# Human MCF10A breast epithelial cells treated with TGF-β1 for 10 days versus untreated [1-332 of 1664]

MCF10A is a non-tumorigenic human breast epithelial cell line. These cells carried an endogenously mRuby-tagged PCNA and were grown in medium supplemented with EGF, insulin, hydrocortisone and cholera toxin. They were exposed to TGF-β1 for 10 days and compared with untreated cells. TGF-β1 is a cytokine that induces epithelial-to-mesenchymal transition (EMT), in which cells lose epithelial adhesion features and gain migratory, matrix-producing traits.

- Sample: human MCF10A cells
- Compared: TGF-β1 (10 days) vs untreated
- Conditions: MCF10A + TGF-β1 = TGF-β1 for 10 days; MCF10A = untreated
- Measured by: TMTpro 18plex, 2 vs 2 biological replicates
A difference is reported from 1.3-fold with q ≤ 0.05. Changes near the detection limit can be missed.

Of 5706 proteins tested, 967 were higher and 697 lower in “MCF10A + TGF-β1” than in “MCF10A”.

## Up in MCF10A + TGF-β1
gene	name	factor	same_direction_in
SERPINE1	Plasminogen activator inhibitor 1	21x	2/2
FN1	Fibronectin	15x	2/2
KANK4	KN motif and ankyrin repeat domain-containing protein 4	13x	2/2
TGFBI	Transforming growth factor-beta-induced protein ig-h3	13x	2/2
TGM2	Protein-glutamine gamma-glutamyltransferase 2	12x	2/2
LAMC2	Laminin subunit gamma-2	11x	2/2
MYL9	Myosin regulatory light polypeptide 9	11x	2/2
FAP	Prolyl endopeptidase FAP	10x	2/2
TAGLN	Transgelin	9.6x	2/2
POSTN	Periostin	8.5x	2/2
LAMB3	Laminin subunit beta-3	8x	2/2
LMCD1	LIM and cysteine-rich domains protein 1	6.7x	2/2
LAMA3	Laminin subunit alpha-3	6.6x	2/2
GFPT2	Glutamine--fructose-6-phosphate aminotransferase [isomerizing] 2	6.3x	2/2
HSD17B2	17-beta-hydroxysteroid dehydrogenase type 2	5.3x	2/2
FAM114A1	Protein NOXP20	4.7x	2/2
MRC2	C-type mannose receptor 2	4.7x	2/2
TP53I3	Quinone oxidoreductase PIG3	4.5x	2/2
MAP1B	Microtubule-associated protein 1B	4.3x	2/2
PBXIP1	Pre-B-cell leukemia transcription factor-interacting protein 1	4.1x	2/2
QSOX1	Sulfhydryl oxidase 1	4.1x	2/2
PDLIM7	PDZ and LIM domain protein 7	4x	2/2
PLOD2	Procollagen-lysine,2-oxoglutarate 5-dioxygenase 2	3.9x	2/2
P4HA2	Prolyl 4-hydroxylase subunit alpha-2	3.9x	2/2
PHLDB1	Pleckstrin homology-like domain family B member 1	3.8x	2/2
IQGAP2	Ras GTPase-activating-like protein IQGAP2	3.8x	2/2
SLC2A6	Solute carrier family 2, facilitated glucose transporter member 6	3.7x	2/2
TGFB1I1	Transforming growth factor beta-1-induced transcript 1 protein	3.6x	2/2
SEPTIN6	Septin-6	3.6x	2/2
CTSB	Cathepsin B	3.5x	2/2
LPXN	Leupaxin	3.5x	2/2
SEC24D	Protein transport protein Sec24D	3.3x	2/2
PRAF2	PRA1 family protein 2	3.2x	2/2
MAP1LC3B	Microtubule-associated protein 1 light chain 3 beta	3.2x	2/2
UGDH	UDP-glucose 6-dehydrogenase	3.2x	2/2
PALLD	Palladin	3.2x	2/2
CAVIN3	Caveolae-associated protein 3	3.2x	2/2
GPX8	Probable glutathione peroxidase 8	3.2x	2/2
PYHIN1	Pyrin and HIN domain-containing protein 1	3.1x	2/2
UGP2	UTP--glucose-1-phosphate uridylyltransferase	3.1x	2/2
THBS1	Thrombospondin-1	3x	2/2
SH3KBP1	SH3 domain-containing kinase-binding protein 1	3x	2/2
CALU	Calumenin	3x	2/2
CCDC9B	Coiled-coil domain-containing protein 9B	3x	2/2
P3H1	Prolyl 3-hydroxylase 1	2.9x	2/2
AGRN	Agrin	2.9x	2/2
TPM1	Tropomyosin alpha-1 chain	2.9x	2/2
PGM3	Phosphoacetylglucosamine mutase	2.9x	2/2
IVL	Involucrin	2.8x	2/2
NRP1	Neuropilin-1	2.8x	2/2
RAI14	Ankycorbin	2.8x	2/2
IKBIP	Inhibitor of nuclear factor kappa-B kinase-interacting protein	2.7x	2/2
GALNT10	Polypeptide N-acetylgalactosaminyltransferase 10	2.7x	2/2
NAV1	Neuron navigator 1	2.7x	2/2
CALD1	Caldesmon	2.7x	2/2
NAGK	N-acetyl-D-glucosamine kinase	2.7x	2/2
GBP2	Guanylate-binding protein 2	2.7x	2/2
PGM2L1	Glucose 1,6-bisphosphate synthase	2.7x	2/2
VAT1	Synaptic vesicle membrane protein VAT-1 homolog	2.6x	2/2
FNDC3B	Fibronectin type III domain-containing protein 3B	2.6x	2/2
SOD2	Superoxide dismutase [Mn], mitochondrial	2.6x	2/2
ITGAV	Integrin alpha-V	2.6x	2/2
SEC23A	Protein transport protein Sec23A	2.6x	2/2
APBB2	Amyloid beta precursor protein binding family B member 2	2.6x	2/2
ARF4	ADP-ribosylation factor 4	2.6x	2/2
RABAC1	Prenylated Rab acceptor protein 1	2.6x	2/2
COL8A1	Collagen alpha-1(VIII) chain	2.6x	2/2
PRRC1	Protein PRRC1	2.5x	2/2
LCP1	Plastin-2	2.5x	2/2
TPM4	Tropomyosin alpha-4 chain	2.5x	2/2
APOL2	Apolipoprotein L2	2.5x	2/2
NUCB2	Nucleobindin-2	2.5x	2/2
VIM	Vimentin	2.5x	2/2
AKR1B1	Aldo-keto reductase family 1 member B1	2.5x	2/2
MCAM	Cell surface glycoprotein MUC18	2.5x	2/2
AKAP12	A-kinase anchor protein 12	2.5x	2/2
SH3BGRL3	SH3 domain-binding glutamic acid-rich-like protein 3	2.4x	2/2
OPTN	Optineurin	2.4x	2/2
COL6A1	Collagen alpha-1(VI) chain	2.4x	2/2
POFUT2	GDP-fucose protein O-fucosyltransferase 2	2.4x	2/2
PDIA5	Protein disulfide-isomerase A5	2.4x	2/2
SLC26A2	Sulfate transporter	2.4x	2/2
PIK3CD	Phosphatidylinositol 4,5-bisphosphate 3-kinase catalytic subunit delta isoform	2.4x	2/2
C3	Complement C3	2.4x	2/2
CCN1	CCN family member 1	2.4x	2/2
KDELR1	ER lumen protein-retaining receptor 1	2.4x	2/2
TIMP2	Metalloproteinase inhibitor 2	2.4x	2/2
PRKACB	cAMP-dependent protein kinase catalytic subunit beta	2.3x	2/2
ICAM1	Intercellular adhesion molecule 1	2.3x	2/2
TUBB2A	Tubulin beta-2A chain	2.3x	2/2
MICAL1	[F-actin]-monooxygenase MICAL1	2.3x	2/2
IVNS1ABP	Influenza virus NS1A-binding protein	2.3x	2/2
PXDN	Peroxidasin homolog	2.3x	2/2
PLOD1	Procollagen-lysine,2-oxoglutarate 5-dioxygenase 1	2.3x	2/2
TMSB4X	Thymosin beta-4	2.3x	2/2
FBLIM1	Filamin-binding LIM protein 1	2.3x	2/2
PEA15	Astrocytic phosphoprotein PEA-15	2.3x	2/2
DBN1	Drebrin	2.3x	2/2
ATP6V0A4	V-type proton ATPase 116 kDa subunit a 4	2.3x	2/2
RRBP1	Ribosome-binding protein 1	2.3x	2/2
NUMBL	Numb-like protein	2.2x	2/2
HM13	Signal peptide peptidase	2.2x	2/2
BPGM	Bisphosphoglycerate mutase	2.2x	2/2
CEP170	Centrosomal protein of 170 kDa	2.2x	2/2
ARHGEF40	Rho guanine nucleotide exchange factor 40	2.2x	2/2
PPIC	Peptidyl-prolyl cis-trans isomerase C	2.2x	2/2
FAM20C	Extracellular serine/threonine protein kinase FAM20C	2.2x	2/2
SEC22B	Vesicle-trafficking protein SEC22b	2.2x	2/2
CKAP4	Cytoskeleton-associated protein 4	2.2x	2/2
LAMA5	Laminin subunit alpha-5	2.2x	2/2
FKBP9	Peptidyl-prolyl cis-trans isomerase FKBP9	2.2x	2/2
MT1X	Metallothionein-1X	2.2x	2/2
CTSZ	Cathepsin Z	2.2x	2/2
RTN3	Reticulon-3	2.2x	2/2
HMOX1	Heme oxygenase 1	2.2x	2/2
AHNAK2	Protein AHNAK2	2.2x	2/2
CRELD1	Protein disulfide isomerase CRELD1	2.2x	2/2
GBP1	Guanylate-binding protein 1	2.2x	2/2
PARVA	Alpha-parvin	2.2x	2/2
DNAJC10	DnaJ homolog subfamily C member 10	2.1x	2/2
LAMC1	Laminin subunit gamma-1	2.1x	2/2
ASL	Argininosuccinate lyase	2.1x	2/2
SEMA3C	Semaphorin-3C	2.1x	2/2
MINPP1	Multiple inositol polyphosphate phosphatase 1	2.1x	2/2
TMEM214	Transmembrane protein 214	2.1x	2/2
TMEM263	Transmembrane protein 263	2.1x	2/2
DOCK10	Dedicator of cytokinesis protein 10	2.1x	2/2
NEXN	Nexilin	2.1x	2/2
CLTA	Clathrin light chain A	2.1x	2/2
STAT2	Signal transducer and activator of transcription 2	2.1x	2/2
LIMS1	LIM and senescent cell antigen-like-containing domain protein 1	2.1x	2/2
GRB10	Growth factor receptor-bound protein 10	2.1x	2/2
PALM2AKAP2	PALM2-AKAP2 fusion protein	2.1x	2/2
ANPEP	Aminopeptidase N	2.1x	2/2
TPM2	Tropomyosin beta chain	2.1x	2/2
P4HB	Protein disulfide-isomerase	2.1x	2/2
GDI1	Rab GDP dissociation inhibitor alpha	2.1x	2/2
LGALS1	Galectin-1	2.1x	2/2
NUCB1	Nucleobindin-1	2.1x	2/2
TTPAL	Alpha-tocopherol transfer protein-like	2.1x	2/2
SEC31A	Protein transport protein Sec31A	2.1x	2/2
ILK	Scaffold protein ILK	2.1x	2/2
PSAP	Prosaposin	2.1x	2/2
SEC62	Translocation protein SEC62	2.1x	2/2
UAP1	UDP-N-acetylhexosamine pyrophosphorylase	2.1x	2/2
RFTN1	Raftlin	2.1x	2/2
NT5E	5'-nucleotidase	2.1x	2/2
TUBB3	Tubulin beta-3 chain	2x	2/2
ARFGAP1	ADP-ribosylation factor GTPase-activating protein 1	2x	2/2
LMAN1	Protein ERGIC-53	2x	2/2
FERMT2	Fermitin family homolog 2	2x	2/2
NIT1	Deaminated glutathione amidase	2x	2/2
BASP1	Brain acid soluble protein 1	2x	2/2
TBC1D8B	TBC1 domain family member 8B	2x	2/2
ACBD3	Golgi resident protein GCP60	2x	2/2
CRIP2	Cysteine-rich protein 2	2x	2/2
LMF2	Lipase maturation factor 2	2x	2/2
UBB	Polyubiquitin-B	2x	2/2
TLN1	Talin-1	2x	2/2
GMPPA	Mannose-1-phosphate guanylyltransferase regulatory subunit alpha	2x	2/2
ITGA5	Integrin alpha-5	2x	2/2
PI4K2A	Phosphatidylinositol 4-kinase type 2-alpha	2x	2/2
DAPK3	Death-associated protein kinase 3	2x	2/2
MT1E	Metallothionein-1E	2x	2/2
MCRIP1	Mapk-regulated corepressor-interacting protein 1	2x	2/2
GFPT1	Glutamine--fructose-6-phosphate aminotransferase [isomerizing] 1	2x	2/2

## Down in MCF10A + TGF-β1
gene	protein_name	factor	same_direction_in
CA2	Carbonic anhydrase 2	8.9x	2/2
S100A14	Protein S100-A14	6.3x	2/2
TRIM29	Tripartite motif-containing protein 29	6x	2/2
PPL	Periplakin	4.9x	2/2
PRXL2A	Peroxiredoxin-like 2A	4.5x	2/2
EPCAM	Epithelial cell adhesion molecule	4.1x	2/2
CAVIN2	Caveolae-associated protein 2	4x	2/2
PM20D2	Xaa-Arg dipeptidase	3.9x	2/2
SDC1	Syndecan-1	3.9x	2/2
ASS1	Argininosuccinate synthase	3.8x	2/2
ADIRF	Adipogenesis regulatory factor	3.8x	2/2
CD9	CD9 antigen	3.6x	2/2
S100P	Protein S100-P	3.6x	2/2
UNC93B1	Protein unc-93 homolog B1	3.3x	2/2
PKP2	Plakophilin-2	3.3x	2/2
MAOA	Amine oxidase [flavin-containing] A	2.8x	2/2
HMGN5	High mobility group nucleosome-binding domain-containing protein 5	2.8x	2/2
SLC7A5	Large neutral amino acids transporter small subunit 1	2.8x	2/2
TMT1A	Thiol S-methyltransferase TMT1A	2.6x	2/2
SLC3A2	Amino acid transporter heavy chain SLC3A2	2.5x	2/2
SNCG	Gamma-synuclein	2.5x	2/2
SLC7A11	Cystine/glutamate transporter	2.5x	2/2
CLMN	Calmin	2.5x	2/2
ITGA6	Integrin alpha-6	2.5x	2/2
COBLL1	Cordon-bleu protein-like 1	2.4x	2/2
XDH	Xanthine dehydrogenase/oxidase	2.4x	2/2
SARG	Specifically androgen-regulated gene protein	2.4x	2/2
CAMK2B	Calcium/calmodulin-dependent protein kinase type II subunit beta	2.4x	2/2
GLUL	Glutamine synthetase	2.4x	2/2
CDH1	Cadherin-1	2.4x	2/2
LAD1	Ladinin-1	2.3x	2/2
PTGES	Prostaglandin E synthase	2.3x	2/2
CPVL	Probable serine carboxypeptidase CPVL	2.3x	2/2
HSPA4L	Heat shock 70 kDa protein 4L	2.3x	2/2
NECTIN1	Nectin-1	2.3x	2/2
FAM162A	Protein FAM162A	2.2x	2/2
PLA2G4A	Cytosolic phospholipase A2	2.2x	2/2
FKBP5	Peptidyl-prolyl cis-trans isomerase FKBP5	2.2x	2/2
PDCD4	Programmed cell death protein 4	2.2x	2/2
ATPAF1	ATP synthase mitochondrial F1 complex assembly factor 1	2.2x	2/2
PSAT1	Phosphoserine aminotransferase	2.2x	2/2
PKP3	Plakophilin-3	2.2x	2/2
MTARC1	Mitochondrial amidoxime-reducing component 1	2.2x	2/2
TEAD4	Transcriptional enhancer factor TEF-3	2.2x	2/2
TLCD4	TLC domain-containing protein 4	2.1x	2/2
F11R	Junctional adhesion molecule A	2.1x	2/2
ARHGEF16	Rho guanine nucleotide exchange factor 16	2.1x	2/2
ALDH1A3	Retinaldehyde dehydrogenase 3	2.1x	2/2
UBE2E1	Ubiquitin-conjugating enzyme E2 E1	2.1x	2/2
FABP5	Fatty acid-binding protein 5	2x	2/2
ACSF2	Medium-chain acyl-CoA ligase ACSF2, mitochondrial	2x	2/2
PLS1	Plastin-1	2x	2/2
HMGB2	High mobility group protein B2	2x	2/2
KCNN4	Intermediate conductance calcium-activated potassium channel protein 4	2x	2/2
GRPEL2	GrpE protein homolog 2, mitochondrial	2x	2/2
NFIB	Nuclear factor 1 B-type	2x	2/2
TACC2	Transforming acidic coiled-coil-containing protein 2	2x	2/2
H1-3	Histone H1.3	2x	2/2
TPD52L1	Tumor protein D53	2x	2/2
RAB38	Ras-related protein Rab-38	2x	2/2
MTO1	5-taurinomethyluridine-[tRNA] synthase subunit MTO1, mitochondrial	1.9x	2/2
SUSD2	Sushi domain-containing protein 2	1.9x	2/2
CLCA2	Calcium-activated chloride channel regulator 2	1.9x	2/2
CRYBG1	Beta/gamma crystallin domain-containing protein 1	1.9x	2/2
CKMT1A	Creatine kinase U-type, mitochondrial	1.9x	2/2
PROCR	Endothelial protein C receptor	1.9x	2/2
MTERF3	Transcription termination factor 3, mitochondrial	1.9x	2/2
CDC42EP4	Cdc42 effector protein 4	1.9x	2/2
FAM107B	Protein FAM107B	1.9x	2/2
ALDH3A2	Aldehyde dehydrogenase family 3 member A2	1.9x	2/2
HOOK1	Protein Hook homolog 1	1.9x	2/2
PTPN13	Tyrosine-protein phosphatase non-receptor type 13	1.9x	2/2
FSAF1	40S small subunit processome assembly factor 1	1.9x	2/2
NECAP1	Adaptin ear-binding coat-associated protein 1	1.9x	2/2
ATF1	Cyclic AMP-dependent transcription factor ATF-1	1.9x	2/2
RRP15	RRP15-like protein	1.9x	2/2
DUT	Deoxyuridine 5'-triphosphate nucleotidohydrolase, mitochondrial	1.9x	2/2
NCL	Nucleolin	1.9x	2/2
TRAP1	Heat shock protein 75 kDa, mitochondrial	1.8x	2/2
FAS	Tumor necrosis factor receptor superfamily member 6	1.8x	2/2
DSP	Desmoplakin	1.8x	2/2
CMSS1	Protein CMSS1	1.8x	2/2
TSEN2	tRNA-splicing endonuclease subunit Sen2	1.8x	2/2
TFAP2D	Transcription factor AP-2-delta	1.8x	2/2
NOP14	Nucleolar protein 14	1.8x	2/2
PC	Pyruvate carboxylase, mitochondrial	1.8x	2/2
DCUN1D5	DCN1-like protein 5	1.8x	2/2
AHR	Aryl hydrocarbon receptor	1.8x	2/2
ESF1	ESF1 homolog	1.8x	2/2
MUC1	Mucin-1	1.8x	2/2
DDX21	Nucleolar RNA helicase 2	1.8x	2/2
IRF6	Interferon regulatory factor 6	1.8x	2/2
L2HGDH	L-2-hydroxyglutarate dehydrogenase, mitochondrial	1.8x	2/2
DUS3L	tRNA-dihydrouridine(47) synthase [NAD(P)(+)]-like	1.8x	2/2
ASNS	Asparagine synthetase [glutamine-hydrolyzing]	1.8x	2/2
HDHD5	Haloacid dehalogenase-like hydrolase domain-containing 5	1.8x	2/2
TYMS	Thymidylate synthase	1.8x	2/2
CCDC59	Thyroid transcription factor 1-associated protein 26	1.8x	2/2
RDH13	Retinol dehydrogenase 13	1.7x	2/2
DCTPP1	dCTP pyrophosphatase 1	1.7x	2/2
TRMT11	tRNA (guanine(10)-N(2))-methyltransferase TRMT11	1.7x	2/2
NPM3	Nucleoplasmin-3	1.7x	2/2
VARS2	Valine--tRNA ligase, mitochondrial	1.7x	2/2
NUP210	Nuclear pore membrane glycoprotein 210	1.7x	2/2
CXADR	Coxsackievirus and adenovirus receptor	1.7x	2/2
ITGB4	Integrin beta-4	1.7x	2/2
FAM241A	Uncharacterized protein FAM241A	1.7x	2/2
DHODH	Dihydroorotate dehydrogenase (quinone), mitochondrial	1.7x	2/2
S100A9	Protein S100-A9	1.7x	2/2
GCLC	Glutamate--cysteine ligase catalytic subunit	1.7x	2/2
AKAP1	A-kinase anchor protein 1, mitochondrial	1.7x	2/2
FDX1	Adrenodoxin, mitochondrial	1.7x	2/2
MRPS11	Small ribosomal subunit protein uS11m	1.7x	2/2
CD320	CD320 antigen	1.7x	2/2
NOPCHAP1	NOP protein chaperone 1	1.7x	2/2
PIR	Pirin	1.7x	2/2
DCAF1	DDB1- and CUL4-associated factor 1	1.7x	2/2
CCNB1	G2/mitotic-specific cyclin-B1	1.7x	2/2
GPD1L	Glycerol-3-phosphate dehydrogenase 1-like protein	1.7x	2/2
CLUH	Clustered mitochondria protein homolog	1.7x	2/2
RSL1D1	Ribosomal L1 domain-containing protein 1	1.7x	2/2
DDX47	Probable ATP-dependent RNA helicase DDX47	1.7x	2/2
UTP11	Probable U3 small nucleolar RNA-associated protein 11	1.7x	2/2
POLR1D	Protein POLR1D, isoform 2	1.7x	2/2
PLEKHH3	Pleckstrin homology domain-containing family H member 3	1.7x	2/2
ZCCHC3	Zinc finger CCHC domain-containing protein 3	1.7x	2/2
BRDT	Bromodomain testis-specific protein	1.7x	2/2
MKI67	Proliferation marker protein Ki-67	1.7x	2/2
YBX3	Y-box-binding protein 3	1.7x	2/2
LRATD2	Protein LRATD2	1.7x	2/2
TFAP2A	Transcription factor AP-2-alpha	1.7x	2/2
PBK	Lymphokine-activated killer T-cell-originated protein kinase	1.7x	2/2
SLC16A7	Monocarboxylate transporter 2	1.7x	2/2
GEMIN5	Gem-associated protein 5	1.7x	2/2
ESRRA	Steroid hormone receptor ERR1	1.7x	2/2
NOLC1	Nucleolar and coiled-body phosphoprotein 1	1.7x	2/2
MAP7	Ensconsin	1.7x	2/2
PYGB	Glycogen phosphorylase, brain form	1.7x	2/2
HEATR1	HEAT repeat-containing protein 1	1.7x	2/2
EPPK1	Epiplakin	1.7x	2/2
CHEK2	Serine/threonine-protein kinase Chk2	1.7x	2/2
ITPK1	Inositol-tetrakisphosphate 1-kinase	1.7x	2/2
SLC25A19	Mitochondrial thiamine pyrophosphate carrier	1.6x	2/2
GPATCH4	G patch domain-containing protein 4	1.6x	2/2
FADD	FAS-associated death domain protein	1.6x	2/2
ELAC2	Zinc phosphodiesterase ELAC protein 2	1.6x	2/2
RPS6KA1	Ribosomal protein S6 kinase alpha-1	1.6x	2/2
UBE2T	Ubiquitin-conjugating enzyme E2 T	1.6x	2/2
H1-1	Histone H1.1	1.6x	2/2
DHFR	Dihydrofolate reductase	1.6x	2/2
MDN1	Midasin	1.6x	2/2
SORD	Sorbitol dehydrogenase	1.6x	2/2
CLNS1A	Methylosome subunit pICln	1.6x	2/2
MTG2	Mitochondrial ribosome-associated GTPase 2	1.6x	2/2
JUP	Junction plakoglobin	1.6x	2/2
MTRR	Methionine synthase reductase	1.6x	2/2
COQ3	Ubiquinone biosynthesis O-methyltransferase, mitochondrial	1.6x	2/2
LYAR	Cell growth-regulating nucleolar protein	1.6x	2/2
CCDC86	Coiled-coil domain-containing protein 86	1.6x	2/2
CMBL	Carboxymethylenebutenolidase homolog	1.6x	2/2
GLUD1	Glutamate dehydrogenase 1, mitochondrial	1.6x	2/2
DCAF13	DDB1- and CUL4-associated factor 13	1.6x	2/2
MCMBP	Mini-chromosome maintenance complex-binding protein	1.6x	2/2
PSIP1	PC4 and SFRS1-interacting protein	1.6x	2/2
MCM3	DNA replication licensing factor MCM3	1.6x	2/2
PTCD2	Pentatricopeptide repeat-containing protein 2, mitochondrial	1.6x	2/2

The rises are dominated by canonical TGF-β targets and matrix or contractile proteins: SERPINE1 (PAI-1), fibronectin, TGFBI, transgelin, periostin and the three laminin-332 chains. Epithelial proteins such as EPCAM, S100A14 and periplakin fall, consistent with EMT.